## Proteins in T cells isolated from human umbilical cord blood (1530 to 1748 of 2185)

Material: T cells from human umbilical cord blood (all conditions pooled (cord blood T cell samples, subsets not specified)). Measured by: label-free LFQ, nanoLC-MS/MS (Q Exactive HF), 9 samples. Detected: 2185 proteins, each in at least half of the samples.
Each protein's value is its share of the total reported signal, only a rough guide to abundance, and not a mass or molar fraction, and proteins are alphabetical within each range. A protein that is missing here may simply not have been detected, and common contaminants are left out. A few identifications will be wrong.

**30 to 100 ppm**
Gene	Name
ABLIM1	Actin-binding LIM protein 1
ACADSB	Short/branched chain specific acyl-CoA dehydrogenase, mitochondrial
ADRM1	Proteasomal ubiquitin receptor ADRM1
AGFG1	Arf-GAP domain and FG repeat-containing protein 1
AGPAT5	1-acyl-sn-glycerol-3-phosphate acyltransferase epsilon
ALDH5A1	Succinate-semialdehyde dehydrogenase, mitochondrial
ANXA4	Annexin A4
APOBEC3G	DNA dC->dU-editing enzyme APOBEC-3G
ARF6	ADP-ribosylation factor 6
ARHGEF2	Rho guanine nucleotide exchange factor 2
ATP2B4/ATP2B1	Plasma membrane calcium-transporting ATPase 4
BASP1	Brain acid soluble protein 1
BCKDHA	2-oxoisovalerate dehydrogenase subunit alpha, mitochondrial
BCL11B	B-cell lymphoma/leukemia 11B
BID	BH3-interacting domain death agonist
BRK1	Protein BRICK1
BUD31	Protein BUD31 homolog
CBL	E3 ubiquitin-protein ligase CBL
CD8B	T-cell surface glycoprotein CD8 beta chain
CLINT1	Clathrin interactor 1
CMAS	N-acylneuraminate cytidylyltransferase
COMT	Catechol O-methyltransferase
COPS5	COP9 signalosome complex subunit 5
CORO1C	Coronin-1C
CSTF3	Cleavage stimulation factor subunit 3
CTCF	Transcriptional repressor CTCF
CTSA	Lysosomal protective protein
CTSZ	Cathepsin Z
CUX1	Homeobox protein cut-like 1
DDX18	ATP-dependent RNA helicase DDX18
DDX42	ATP-dependent RNA helicase DDX42
DPF2	Zinc finger protein ubi-d4
DPP4	Dipeptidyl peptidase 4
DYNC1LI1	Cytoplasmic dynein 1 light intermediate chain 1
DYNLL1	Dynein light chain 1, cytoplasmic
ECHDC1	Ethylmalonyl-CoA decarboxylase
ECI1	Enoyl-CoA delta isomerase 1, mitochondrial
EMG1	Ribosomal RNA small subunit methyltransferase NEP1
ENOPH1	Enolase-phosphatase E1
ERGIC1	Endoplasmic reticulum-Golgi intermediate compartment protein 1
ERMP1	Endoplasmic reticulum metallopeptidase 1
FIS1	Mitochondrial fission 1 protein
FKBP2	Peptidyl-prolyl cis-trans isomerase FKBP2
FNTA	Protein farnesyltransferase/geranylgeranyltransferase type-1 subunit alpha
FRG1	Protein FRG1
GALM	Galactose mutarotase
GALT	Galactose-1-phosphate uridylyltransferase
GIMAP8	GTPase IMAP family member 8
GM2A	Ganglioside GM2 activator
GMPR2	GMP reductase 2
GON7	EKC/KEOPS complex subunit GON7
GRK6	G protein-coupled receptor kinase 6
GUK1	Guanylate kinase
GYG1	Glycogenin-1
GZMA	Granzyme A
HMBS	Porphobilinogen deaminase
IGF2R	Cation-independent mannose-6-phosphate receptor
IKZF3	Zinc finger protein Aiolos
ISG20	Interferon-stimulated gene 20 kDa protein
ISOC2	Isochorismatase domain-containing protein 2
KGD4	Alpha-ketoglutarate dehydrogenase component 4
LYAR	Cell growth-regulating nucleolar protein
MACF1	Microtubule-actin cross-linking factor 1, isoforms 1/2/3/4/5
MANF	Mesencephalic astrocyte-derived neurotrophic factor
MARCKSL1	MARCKS-related protein
MCM4	DNA replication licensing factor MCM4
MCM7	DNA replication licensing factor MCM7
METAP1	Methionine aminopeptidase 1
MOB4	MOB-like protein phocein
MRPL12	Large ribosomal subunit protein bL12m
MTX2	Metaxin-2
MYO1F	Unconventional myosin-If
NAMPT	Nicotinamide phosphoribosyltransferase
NDUFS8	NADH dehydrogenase [ubiquinone] iron-sulfur protein 8, mitochondrial
NFKB2	Nuclear factor NF-kappa-B p100 subunit
NMI	N-myc-interactor
NUDCD2	NudC domain-containing protein 2
NUP107	Nuclear pore complex protein Nup107
NUP37	Nucleoporin Nup37
NUP43	Nucleoporin Nup43
OAS2	2'-5'-oligoadenylate synthase 2
OGFR	Opioid growth factor receptor
PDLIM1	PDZ and LIM domain protein 1
PECAM1	Platelet endothelial cell adhesion molecule
PELP1	Proline-, glutamic acid- and leucine-rich protein 1
PIGT	GPI-anchor transamidase component PIGT
PITPNA	Phosphatidylinositol transfer protein alpha isoform
POLR2C	DNA-directed RNA polymerase II subunit RPB3
PPP4C	Serine/threonine-protein phosphatase 4 catalytic subunit
PPT1	Palmitoyl-protein thioesterase 1
PRG2	Bone marrow proteoglycan
PSMB6	Proteasome subunit beta type-6
PYM1	Partner of Y14 and mago
RAP2B/RAP2A	Ras-related protein Rap-2b
RASA2	Ras GTPase-activating protein 2
RCN1	Reticulocalbin-1
RELA	Transcription factor p65
RNASEH2C	Ribonuclease H2 subunit C
RPE	Ribulose-phosphate 3-epimerase
RPL37A	Large ribosomal subunit protein eL43
RPS24	Small ribosomal subunit protein eS24
SCRN1	Secernin-1
SIN3A	Paired amphipathic helix protein Sin3a
SLC25A1	Tricarboxylate transport protein, mitochondrial
SLK	STE20-like serine/threonine-protein kinase
SMARCD2	SWI/SNF-related matrix-associated actin-dependent regulator of chromatin subfamily D member 2
SNX1	Sorting nexin-1
SRSF4	Serine/arginine-rich splicing factor 4
STAT3	Signal transducer and activator of transcription 3
STK39	STE20/SPS1-related proline-alanine-rich protein kinase
STXBP2	Syntaxin-binding protein 2
SUPT5H	Transcription elongation factor SPT5
THOC7	THO complex subunit 7
TIMM13	Mitochondrial import inner membrane translocase subunit Tim13
TMA7	Translation machinery-associated protein 7
TOMM22	Mitochondrial import receptor subunit TOM22 homolog
TRBC1/TRBC2	T cell receptor beta constant 1
TRIM25	E3 ubiquitin/ISG15 ligase TRIM25
TXNDC5	Thioredoxin domain-containing protein 5
TXNRD2	Thioredoxin reductase 2, mitochondrial
U2SURP	U2 snRNP-associated SURP motif-containing protein
UFM1	Ubiquitin-fold modifier 1
VPS26B	Vacuolar protein sorting-associated protein 26B
ZC3H15	Zinc finger CCCH domain-containing protein 15
ZC3H18	Zinc finger CCCH domain-containing protein 18

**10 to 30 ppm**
Gene	Protein name
ACAP2	Arf-GAP with coiled-coil, ANK repeat and PH domain-containing protein 2
ADAM10	Disintegrin and metalloproteinase domain-containing protein 10
AHCYL1	S-adenosylhomocysteine hydrolase-like protein 1
ANKFY1	Rabankyrin-5
AP1G1	AP-1 complex subunit gamma-1
APIP	Methylthioribulose-1-phosphate dehydratase
ARF4	ADP-ribosylation factor 4
ARPP19	cAMP-regulated phosphoprotein 19
ARRB2	Beta-arrestin-2
ATAD3A/ATAD3B	ATPase family AAA domain-containing protein 3A
ATP6V1G1/ATP6V1G2	V-type proton ATPase subunit G 1
ATXN10	Ataxin-10
BAZ1B	Tyrosine-protein kinase BAZ1B
BRD8	Bromodomain-containing protein 8
CD2	T-cell surface antigen CD2
CD27	CD27 antigen
CD3D	T-cell surface glycoprotein CD3 delta chain
CD99	CD99 antigen
CNPY3	Protein canopy homolog 3
DAD1	Dolichyl-diphosphooligosaccharide--protein glycosyltransferase subunit DAD1
DRAP1	Dr1-associated corepressor
EIF1AX/EIF1AY	Eukaryotic translation initiation factor 1A, X-chromosomal
ELF1	ETS-related transcription factor Elf-1
ELMO2	Engulfment and cell motility protein 2
EPS15	Epidermal growth factor receptor substrate 15
EPS15L1	Epidermal growth factor receptor substrate 15-like 1
ERBIN	Erbin
ETS1	Protein C-ets-1
FBLL1	RNA 2'-O-methyltransferase FBLL1
FXR1	RNA-binding protein FXR1
GALK1	Galactokinase
GNA13	Guanine nucleotide-binding protein subunit alpha-13
GNS	N-acetylglucosamine-6-sulfatase
GPSM3	G-protein-signaling modulator 3
GRN	Progranulin
GRPEL1	GrpE protein homolog 1, mitochondrial
GTF2F1	General transcription factor IIF subunit 1
HDAC2	Histone deacetylase 2
HMGCL	Hydroxymethylglutaryl-CoA lyase, mitochondrial
HSD17B12	Very-long-chain 3-oxoacyl-CoA reductase
HYPK	Huntingtin-interacting protein K
IFT25	Intraflagellar transport protein 25 homolog
IGBP1	Immunoglobulin-binding protein 1
JAK1	Tyrosine-protein kinase JAK1
JPT2	Jupiter microtubule associated homolog 2
KRAS/HRAS/NRAS	GTPase KRas
LRRC59	Leucine-rich repeat-containing protein 59
MAP2K1	Dual specificity mitogen-activated protein kinase kinase 1
MCCC1	Methylcrotonoyl-CoA carboxylase subunit alpha, mitochondrial
MFAP1	Microfibrillar-associated protein 1
MLEC	Malectin
MOGS	Mannosyl-oligosaccharide glucosidase
NAA15	N-alpha-acetyltransferase 15, NatA auxiliary subunit
NDUFS4	NADH dehydrogenase [ubiquinone] iron-sulfur protein 4, mitochondrial
NFATC2	Nuclear factor of activated T-cells, cytoplasmic 2
NPLOC4	Nuclear protein localization protein 4 homolog
NUP85	Nuclear pore complex protein Nup85
NUP88	Nuclear pore complex protein Nup88
OCIAD1	OCIA domain-containing protein 1
OCIAD2	OCIA domain-containing protein 2
OGA	Protein O-GlcNAcase
PDPR	Pyruvate dehydrogenase phosphatase regulatory subunit, mitochondrial
PFKP	ATP-dependent 6-phosphofructokinase, platelet type
PIN4	Peptidyl-prolyl cis-trans isomerase NIMA-interacting 4
POLR1C	DNA-directed RNA polymerases I and III subunit RPAC1
PPM1F	Protein phosphatase 1F
PPWD1	Peptidylprolyl isomerase domain and WD repeat-containing protein 1
PQBP1	Polyglutamine-binding protein 1
PRP4K	Serine/threonine-protein kinase PRP4 homolog
RAB18	Ras-related protein Rab-18
RALA	Ras-related protein Ral-A
RBM15	RNA-binding protein 15
RGS14	Regulator of G-protein signaling 14
RIGI	Antiviral innate immune response receptor RIG-I
RNASE2	Non-secretory ribonuclease
RRP9	U3 small nucleolar RNA-interacting protein 2
SH3GLB1	Endophilin-B1
SLC25A24	Mitochondrial adenyl nucleotide antiporter SLC25A24
SMS	Spermine synthase
SNRPE	Small nuclear ribonucleoprotein E
SNX2	Sorting nexin-2
SRP54	Signal recognition particle subunit SRP54
STAT6	Signal transducer and activator of transcription 6
STK24	Serine/threonine-protein kinase 24
TBC1D15	TBC1 domain family member 15
THOC3	THO complex subunit 3
TIA1	Cytotoxic granule associated RNA binding protein TIA1
TPRKB	EKC/KEOPS complex subunit TPRKB
TSC22D4	TSC22 domain family protein 4
UBQLN4	Ubiquilin-4
UBR4	E3 ubiquitin-protein ligase UBR4
VRK1	Serine/threonine-protein kinase VRK1
WDR43	WD repeat-containing protein 43
WTAP	Pre-mRNA-splicing regulator WTAP